**golm1 (Golgi membrane protein 1), Danio rerio [F1QI79]**

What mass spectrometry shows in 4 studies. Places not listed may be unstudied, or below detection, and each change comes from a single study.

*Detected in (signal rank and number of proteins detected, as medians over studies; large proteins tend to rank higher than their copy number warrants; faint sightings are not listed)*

* embryo [rank 1400 of 3800 (1 study)]
* larval trunk [rank 2800 of 5700 (1 study)]
* PAC2 cells [rank 3000 of 6400 (1 study)]
* larva [rank 4100 of 6000 (1 study)]